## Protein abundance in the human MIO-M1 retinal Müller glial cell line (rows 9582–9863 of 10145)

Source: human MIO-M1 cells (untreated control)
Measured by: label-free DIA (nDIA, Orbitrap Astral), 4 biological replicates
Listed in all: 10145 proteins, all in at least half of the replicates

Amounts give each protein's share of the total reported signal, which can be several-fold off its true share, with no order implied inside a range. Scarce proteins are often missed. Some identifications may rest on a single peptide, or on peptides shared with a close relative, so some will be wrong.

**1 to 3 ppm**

| Gene | Accession | Protein name |
| --- | --- | --- |
| ABHD17C | Q6PCB6 | Alpha/beta hydrolase domain-containing protein 17C |
| ADAMTS7 | Q9UKP4 | A disintegrin and metalloproteinase with thrombospondin motifs 7 |
| ADCY5 | O95622 | Adenylate cyclase type 5 |
| AREL1 | O15033 | Apoptosis-resistant E3 ubiquitin protein ligase 1 |
| ARRDC3 | Q96B67 | Arrestin domain-containing protein 3 |
| ASB8 | Q9H765 | Ankyrin repeat and SOCS box protein 8 |
| ATP10D | Q9P241 | Phospholipid-transporting ATPase VD |
| B3GALNT2 | Q8NCR0 | UDP-GalNAc:beta-1,3-N-acetylgalactosaminyltransferase 2 |
| BOC | Q9BWV1 | Brother of CDO |
| C1QTNF3 | Q9BXJ4 | Complement C1q tumor necrosis factor-related protein 3 |
| CACNB2 | Q08289 | Voltage-dependent L-type calcium channel subunit beta-2 |
| CCND1 | P24385 | G1/S-specific cyclin-D1 |
| CCNE1 | P24864 | G1/S-specific cyclin-E1 |
| CEP164 | Q9UPV0 | Centrosomal protein of 164 kDa |
| CLDN11 | O75508 | Claudin-11 |
| COP1 | Q8NHY2 | E3 ubiquitin-protein ligase COP1 |
| CTNND2 | Q9UQB3 | Catenin delta-2 |
| CXCR4 | P61073 | C-X-C chemokine receptor type 4 |
| CYP4F11 | Q9HBI6 | Cytochrome P450 4F11 |
| DEPDC1 | Q5TB30 | DEP domain-containing protein 1A |
| EFR3B | Q9Y2G0 | Protein EFR3 homolog B |
| ELK3 | P41970 | ETS domain-containing protein Elk-3 |
| ELOVL4 | Q9GZR5 | Very long chain fatty acid elongase 4 |
| ERMAP | Q96PL5 | Erythroid membrane-associated protein |
| ETAA1 | Q9NY74 | Ewing's tumor-associated antigen 1 |
| ETFBKMT | Q8IXQ9 | Electron transfer flavoprotein beta subunit lysine methyltransferase |
| FAM199X | Q6PEV8 | Protein FAM199X |
| FBRSL1 | Q9HCM7 | Fibrosin-1-like protein |
| FRMD3 | A2A2Y4 | FERM domain-containing protein 3 |
| GNB3 | P16520 | Guanine nucleotide-binding protein G(I)/G(S)/G(T) subunit beta-3 |
| GRK5 | P34947 | G protein-coupled receptor kinase 5 |
| HAGHL | Q6PII5 | Hydroxyacylglutathione hydrolase-like protein |
| HOXB7 | P09629 | Homeobox protein Hox-B7 |
| HOXC4 | P09017 | Homeobox protein Hox-C4 |
| HOXC8 | P31273 | Homeobox protein Hox-C8 |
| IFI44L | Q53G44 | Interferon-induced protein 44-like |
| IFNAR2 | P48551 | Interferon alpha/beta receptor 2 |
| IMMP2L | Q96T52 | Mitochondrial inner membrane protease subunit 2 |
| IRAK1BP1 | Q5VVH5 | Interleukin-1 receptor-associated kinase 1-binding protein 1 |
| KCNH2 | Q12809 | Voltage-gated inwardly rectifying potassium channel KCNH2 |
| KDM4C | Q9H3R0 | Lysine-specific demethylase 4C |
| KIAA0753 | Q2KHM9 | Protein moonraker |
| KIRREL3 | Q8IZU9 | Kin of IRRE-like protein 3 |
| KRBA1 | A5PL33 | Protein KRBA1 |
| LCORL | Q8N3X6 | Ligand-dependent nuclear receptor corepressor-like protein |
| LDHD | Q86WU2 | Probable D-lactate dehydrogenase, mitochondrial |
| LOC114841035 | A0A494C030 | Uncharacterized protein |
| LRCH2 | Q5VUJ6 | Leucine-rich repeat and calponin homology domain-containing protein 2 |
| LRRCC1 | Q9C099 | Leucine-rich repeat and coiled-coil domain-containing protein 1 |
| MFAP2 | P55001 | Microfibrillar-associated protein 2 |
| MFSD14A | Q96MC6 | Hippocampus abundant transcript 1 protein |
| MIER2 | Q8N344 | Mesoderm induction early response protein 2 |
| MKS1 | Q9NXB0 | Tectonic-like complex member MKS1 |
| MPND | Q8N594 | MPN domain-containing protein |
| MT1X | P80297 | Metallothionein-1X |
| NEU3 | Q9UQ49 | Sialidase-3 |
| NICN1 | Q9BSH3 | Nicolin-1 |
| NIPAL3 | Q6P499 | NIPA-like protein 3 |
| NLGN1 | Q8N2Q7 | Neuroligin-1 |
| NLGN2 | Q8NFZ4 | Neuroligin-2 |
| NPTXR | O95502 | Neuronal pentraxin receptor |
| NRSN2 | Q9GZP1 | Neurensin-2 |
| ODC1 | P11926 | Ornithine decarboxylase |
| OLFML1 | Q6UWY5 | Olfactomedin-like protein 1 |
| PAQR7 | Q86WK9 | Membrane progestin receptor alpha |
| PARD6A | Q9NPB6 | Partitioning defective 6 homolog alpha |
| PCDH9 | Q9HC56 | Protocadherin-9 |
| PCED1B | Q96HM7 | PC-esterase domain-containing protein 1B |
| PDGFC | Q9NRA1 | Platelet-derived growth factor C |
| PDP2 | Q9P2J9 | [Pyruvate dehydrogenase [acetyl-transferring]]-phosphatase 2, mitochondrial |
| PIK3R3 | Q92569 | Phosphatidylinositol 3-kinase regulatory subunit gamma |
| PLAT | P00750 | Tissue-type plasminogen activator |
| POLL | Q9UGP5 | DNA polymerase lambda |
| POPDC1 | Q8NE79 | Popeye domain-containing protein 1 |
| PPARD | Q03181 | Peroxisome proliferator-activated receptor delta |
| PWWP2B | Q6NUJ5 | PWWP domain-containing protein 2B |
| RAD52 | P43351 | DNA repair protein RAD52 homolog |
| RESF1 | Q9HCM1 | Retroelement silencing factor 1 |
| RHOQ | P17081 | Rho-related GTP-binding protein RhoQ |
| RIMKLB | Q9ULI2 | Beta-citrylglutamate synthase B |
| RIMS1 | Q86UR5 | Regulating synaptic membrane exocytosis protein 1 |
| RMND5B | Q96G75 | E3 ubiquitin-protein transferase RMND5B |
| RWDD2A | Q9UIY3 | RWD domain-containing protein 2A |
| S100A1 | P23297 | Protein S100-A1 |
| SCN11A | Q9UI33 | Sodium channel protein type 11 subunit alpha |
| SEMA4D | Q92854 | Semaphorin-4D |
| SEMA5B | Q9P283 | Semaphorin-5B |
| SERTAD4 | Q9NUC0 | SERTA domain-containing protein 4 |
| SH2B3 | Q9UQQ2 | SH2B adapter protein 3 |
| SIAH2 | O43255 | E3 ubiquitin-protein ligase SIAH2 |
| SLC25A42 | Q86VD7 | Mitochondrial coenzyme A transporter SLC25A42 |
| SLC29A2 | Q14542 | Equilibrative nucleoside transporter 2 |
| SMIM15 | Q7Z3B0 | Small integral membrane protein 15 |
| TBCCD1 | Q9NVR7 | TBCC domain-containing protein 1 |
| TCEAL8 | Q8IYN2 | Transcription elongation factor A protein-like 8 |
| TFDP2 | Q14188 | Transcription factor Dp-2 |
| TLL2 | Q9Y6L7 | Tolloid-like protein 2 |
| TNFAIP3 | P21580 | Tumor necrosis factor alpha-induced protein 3 |
| TNFAIP8L3 | Q5GJ75 | Tumor necrosis factor alpha-induced protein 8-like protein 3 |
| TRAK1 | Q9UPV9 | Trafficking kinesin-binding protein 1 |
| TSPAN31 | Q12999 | Tetraspanin-31 |
| USP31 | Q70CQ4 | Ubiquitin carboxyl-terminal hydrolase 31 |
| USP53 | Q70EK8 | Ubiquitin carboxyl-terminal hydrolase 53 |
| YIPF2 | Q9BWQ6 | Protein YIPF2 |
| ZBED3 | Q96IU2 | Zinc finger BED domain-containing protein 3 |
| ZBED4 | O75132 | Zinc finger BED domain-containing protein 4 |
| ZBTB7B | O15156 | Zinc finger and BTB domain-containing protein 7B |
| ZFAND3 | Q9H8U3 | AN1-type zinc finger protein 3 |
| ZFP30 | Q9Y2G7 | Zinc finger protein 30 homolog |
| ZFX | P17010 | Zinc finger X-chromosomal protein |
| ZNF184 | Q99676 | Zinc finger protein 184 |
| ZNF250 | P15622 | Zinc finger protein 250 |
| ZNF350 | Q9GZX5 | Zinc finger protein 350 |
| ZNF460 | Q14592 | Zinc finger protein 460 |
| ZNF561 | Q8N587 | Zinc finger protein 561 |
| ZNF667 | Q5HYK9 | Zinc finger protein 667 |
| ZNF669 | Q96BR6 | Zinc finger protein 669 |
| ZNF696 | Q9H7X3 | Zinc finger protein 696 |
| ZNF845 | Q96IR2 | Zinc finger protein 845 |

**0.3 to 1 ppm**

| Gene | Accession | Protein name |
| --- | --- | --- |
| AADAT | Q8N5Z0 | Kynurenine/alpha-aminoadipate aminotransferase, mitochondrial |
| ACTA1 | P68133 | Actin, alpha skeletal muscle |
| ADSS1 | Q8N142 | Adenylosuccinate synthetase isozyme 1 |
| AOX1 | Q06278 | Aldehyde oxidase |
| APOL1 | O14791 | Apolipoprotein L1 |
| ARNT2 | Q9HBZ2 | Aryl hydrocarbon receptor nuclear translocator 2 |
| ARSJ | Q5FYB0 | Arylsulfatase J |
| ASPN | Q9BXN1 | Asporin |
| ATXN7L2 | Q5T6C5 | Ataxin-7-like protein 2 |
| ATXN7L3 | Q14CW9 | Ataxin-7-like protein 3 |
| BAHCC1 | Q9P281 | BAH and coiled-coil domain-containing protein 1 |
| BHLHE41 | Q9C0J9 | Class E basic helix-loop-helix protein 41 |
| BMPER | Q8N8U9 | BMP-binding endothelial regulator protein |
| C15orf61 | A6NNL5 | Uncharacterized protein C15orf61 |
| C1orf216 | Q8TAB5 | UPF0500 protein C1orf216 |
| C4A | P0C0L4 | Complement C4-A |
| CAPRIN2 | Q6IMN6 | Caprin-2 |
| CARD10 | Q9BWT7 | Caspase recruitment domain-containing protein 10 |
| CBARP | Q8N350 | Voltage-dependent calcium channel beta subunit-associated regulatory protein |
| CCN3 | P48745 | CCN family member 3 |
| CCNI | Q14094 | Cyclin-I |
| CD302 | Q8IX05 | CD302 antigen |
| CEP162 | Q5TB80 | Centrosomal protein of 162 kDa |
| CPLANE1 | Q9H799 | Ciliogenesis and planar polarity effector 1 |
| CREBZF | Q9NS37 | CREB/ATF bZIP transcription factor |
| CRY1 | Q16526 | Cryptochrome-1 |
| CSMD2 | Q7Z408 | CUB and sushi domain-containing protein 2 |
| CTC1 | Q2NKJ3 | CST complex subunit CTC1 |
| DDI1 | Q8WTU0 | Protein DDI1 homolog 1 |
| DDIT3 | P35638 | DNA damage-inducible transcript 3 protein |
| DLX5 | P56178 | Homeobox protein DLX-5 |
| DMTN | Q08495 | Dematin |
| DNAAF9 | Q5TEA3 | Dynein axonemal assembly factor 9 |
| DRAM2 | Q6UX65 | DNA damage-regulated autophagy modulator protein 2 |
| DUSP6 | Q16828 | Dual specificity protein phosphatase 6 |
| E2F7 | Q96AV8 | Transcription factor E2F7 |
| E2F8 | A0AVK6 | Transcription factor E2F8 |
| ENDOV | Q8N8Q3 | Endonuclease V |
| EP400P1 | Q6ZTU2 | Putative EP400-like protein |
| EVC | P57679 | EvC complex member EVC |
| EVC2 | Q86UK5 | Limbin |
| F10 | P00742 | Coagulation factor X |
| FAM50B | Q9Y247 | Protein FAM50B |
| FBH1 | Q8NFZ0 | F-box DNA helicase 1 |
| FBXO44 | Q9H4M3 | F-box only protein 44 |
| FRS3 | O43559 | Fibroblast growth factor receptor substrate 3 |
| FSIP1 | Q8NA03 | Fibrous sheath-interacting protein 1 |
| GLYCTK | Q8IVS8 | Glycerate kinase |
| GPRASP3 | Q6PI77 | G protein-coupled receptor associated sorting protein 3 |
| HHIPL2 | Q6UWX4 | HHIP-like protein 2 |
| HMGN3 | Q15651 | High mobility group nucleosome-binding domain-containing protein 3 |
| HSD3B7 | Q9H2F3 | 3 beta-hydroxysteroid dehydrogenase type 7 |
| HSF2 | Q03933 | Heat shock factor protein 2 |
| ICOSLG | O75144 | ICOS ligand |
| IER5 | Q5VY09 | Immediate early response gene 5 protein |
| IFI27L2 | Q9H2X8 | Interferon alpha-inducible protein 27-like protein 2 |
| IFNAR1 | P17181 | Interferon alpha/beta receptor 1 |
| IL1R1 | P14778 | Interleukin-1 receptor type 1 |
| JRK | O75564 | Jerky protein homolog |
| KATNIP | O60303 | Katanin-interacting protein |
| KIZ | Q2M2Z5 | Centrosomal protein kizuna |
| KLHDC8B | Q8IXV7 | Kelch domain-containing protein 8B |
| KLHL2 | O95198 | Kelch-like protein 2 |
| LCA5 | Q86VQ0 | Lebercilin |
| LMLN | Q96KR4 | Leishmanolysin-like peptidase |
| LRP1B | Q9NZR2 | Low-density lipoprotein receptor-related protein 1B |
| LRRC45 | Q96CN5 | Leucine-rich repeat-containing protein 45 |
| LRRC58 | Q96CX6 | Leucine-rich repeat-containing protein 58 |
| LSM10 | Q969L4 | U7 snRNA-associated Sm-like protein LSm10 |
| LTBP4 | Q8N2S1 | Latent-transforming growth factor beta-binding protein 4 |
| MAGEE1 | Q9HCI5 | Melanoma-associated antigen E1 |
| MAMLD1 | Q13495 | Mastermind-like domain-containing protein 1 |
| MANSC1 | Q9H8J5 | MANSC domain-containing protein 1 |
| MAST1 | Q9Y2H9 | Microtubule-associated serine/threonine-protein kinase 1 |
| MATN3 | O15232 | Matrilin-3 |
| MCM10 | Q7L590 | Protein MCM10 homolog |
| MGARP | Q8TDB4 | Protein MGARP |
| MID2 | Q9UJV3 | Probable E3 ubiquitin-protein ligase MID2 |
| MINDY1 | Q8N5J2 | Ubiquitin carboxyl-terminal hydrolase MINDY-1 |
| MKNK2 | Q9HBH9 | MAP kinase-interacting serine/threonine-protein kinase 2 |
| MTMR11 | A4FU01 | Myotubularin-related protein 11 |
| N4BP2 | Q86UW6 | NEDD4-binding protein 2 |
| NAPB | Q9H115 | Beta-soluble NSF attachment protein |
| NEIL3 | Q8TAT5 | Endonuclease 8-like 3 |
| NIPA2 | Q8N8Q9 | Magnesium transporter NIPA2 |
| NMNAT3 | Q96T66 | Nicotinamide/nicotinic acid mononucleotide adenylyltransferase 3 |
| NUAK1 | O60285 | NUAK family SNF1-like kinase 1 |
| ODAD2 | Q5T2S8 | Outer dynein arm-docking complex subunit 2 |
| ORAI2 | Q96SN7 | Protein orai-2 |
| PDGFRL | Q15198 | Platelet-derived growth factor receptor-like protein |
| PHC1 | P78364 | Polyhomeotic-like protein 1 |
| PHTF1 | Q9UMS5 | Protein PHTF1 |
| PLEKHS1 | Q5SXH7 | Pleckstrin homology domain-containing family S member 1 |
| PPP1R15B | Q5SWA1 | Protein phosphatase 1 regulatory subunit 15B |
| PRELID3B | Q9Y3B1 | PRELI domain containing protein 3B |
| PRKACG | P22612 | cAMP-dependent protein kinase catalytic subunit gamma |
| PRKX | P51817 | cAMP-dependent protein kinase catalytic subunit PRKX |
| RAB11FIP3 | O75154 | Rab11 family-interacting protein 3 |
| RAD51D | O75771 | DNA repair protein RAD51 homolog 4 |
| RASSF9 | O75901 | Ras association domain-containing protein 9 |
| RBM48 | Q5RL73 | RNA-binding protein 48 |
| REPS2 | Q8NFH8 | RalBP1-associated Eps domain-containing protein 2 |
| RETREG1 | Q9H6L5 | Reticulophagy regulator 1 |
| RFLNA | Q6ZTI6 | Refilin-A |
| RNF166 | Q96A37 | E3 ubiquitin-protein ligase RNF166 |
| RPAIN | Q86UA6 | RPA-interacting protein |
| S100A7 | P31151 | Protein S100-A7 |
| SCMH1 | Q96GD3 | Polycomb protein SCMH1 |
| SHANK3 | Q9BYB0 | SH3 and multiple ankyrin repeat domains protein 3 |
| SIVA1 | O15304 | Apoptosis regulatory protein Siva |
| SLC36A4 | Q6YBV0 | Neutral amino acid uniporter 4 |
| SLC39A8 | Q9C0K1 | Metal cation symporter ZIP8 |
| SLC9B2 | Q86UD5 | Sodium/hydrogen exchanger 9B2 |
| SNAPC1 | Q16533 | snRNA-activating protein complex subunit 1 |
| SP4 | Q02446 | Transcription factor Sp4 |
| SPIN4 | Q56A73 | Spindlin-4 |
| SPP1 | P10451 | Osteopontin |
| SPSB3 | Q6PJ21 | SPRY domain-containing SOCS box protein 3 |
| SREK1IP1 | Q8N9Q2 | Protein SREK1IP1 |
| STARD5 | Q9NSY2 | StAR-related lipid transfer protein 5 |
| SULT1A3/SULT1A4 | P0DMM9 | Sulfotransferase 1A3 |
| SYDE2 | Q5VT97 | Rho GTPase-activating protein SYDE2 |
| TBX5 | Q99593 | T-box transcription factor TBX5 |
| TEF | Q10587 | Thyrotroph embryonic factor |
| TGIF2 | Q9GZN2 | Homeobox protein TGIF2 |
| TMEM127 | O75204 | Transmembrane protein 127 |
| TMEM141 | Q96I45 | Transmembrane protein 141 |
| TMEM14B | Q9NUH8 | Transmembrane protein 14B |
| TMEM184B | Q9Y519 | Transmembrane protein 184B |
| TMEM268 | Q5VZI3 | Transmembrane protein 268 |
| TMEM9B | Q9NQ34 | Transmembrane protein 9B |
| TNFRSF11B | O00300 | Tumor necrosis factor receptor superfamily member 11B |
| TNFRSF1A | P19438 | Tumor necrosis factor receptor superfamily member 1A |
| TRIB3 | Q96RU7 | Tribbles homolog 3 |
| TRIM39 | Q9HCM9 | E3 ubiquitin-protein ligase TRIM39 |
| TRIM8 | Q9BZR9 | E3 ubiquitin-protein ligase TRIM8 |
| TSHZ1 | Q6ZSZ6 | Teashirt homolog 1 |
| TWIST1 | Q15672 | Twist-related protein 1 |
| TYRO3 | Q06418 | Tyrosine-protein kinase receptor TYRO3 |
| VEPH1 | Q14D04 | Ventricular zone-expressed PH domain-containing protein homolog 1 |
| VWA5A | O00534 | von Willebrand factor A domain-containing protein 5A |
| WSB1 | Q9Y6I7 | WD repeat and SOCS box-containing protein 1 |
| WTIP | A6NIX2 | Wilms tumor protein 1-interacting protein |
| XYLT1 | Q86Y38 | Xylosyltransferase 1 |
| ZBTB18 | Q99592 | Zinc finger and BTB domain-containing protein 18 |
| ZBTB3 | Q9H5J0 | Zinc finger and BTB domain-containing protein 3 |
| ZBTB48 | P10074 | Zinc finger and BTB domain-containing protein 48 |
| ZC3H12A | Q5D1E8 | Endoribonuclease ZC3H12A |
| ZFP62 | Q8NB50 | Zinc finger protein 62 homolog |
| ZNF14 | P17017 | Zinc finger protein 14 |
| ZNF180 | Q9UJW8 | Zinc finger protein 180 |
| ZNF189 | O75820 | Zinc finger protein 189 |
| ZNF273 | Q14593 | Zinc finger protein 273 |
| ZNF282 | Q9UDV7 | Zinc finger protein 282 |
| ZNF385A | Q96PM9 | Zinc finger protein 385A |
| ZNF385D | Q9H6B1 | Zinc finger protein 385D |
| ZNF410 | Q86VK4 | Zinc finger protein 410 |
| ZNF555 | Q8NEP9 | Zinc finger protein 555 |
| ZNF652 | Q9Y2D9 | Zinc finger protein 652 |
| ZNF689 | Q96CS4 | Zinc finger protein 689 |
| ZNF7 | P17097 | Zinc finger protein 7 |
| ZNF76 | P36508 | Zinc finger protein 76 |
| ZNF829 | Q3KNS6 | Zinc finger protein 829 |